== AP-5 complex subunit mu (AP5M), Arabidopsis thaliana ==

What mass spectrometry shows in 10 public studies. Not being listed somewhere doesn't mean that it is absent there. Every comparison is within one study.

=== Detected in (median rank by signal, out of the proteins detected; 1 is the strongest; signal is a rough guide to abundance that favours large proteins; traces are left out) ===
seedling | #2300 of 6100 (3 studies, 1100 to 4100)
mature pollen | #2400 of 3700 (1 study)
root | #3000 of 4800 (3 studies, 2400 to 3300)
cell suspension culture | #3100 of 4800 (1 study)
shoot | #3400 of 5200 (2 studies, 2700 to 4000)

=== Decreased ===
nitrogen starvation vs control with nitrogen, in atg5 knockout — Arabidopsis thaliana plants — 1.5x (n=4)
carbon starvation vs control with carbon, in atg7 knockout — Arabidopsis thaliana plants — quantified only in atg7 control (n=4)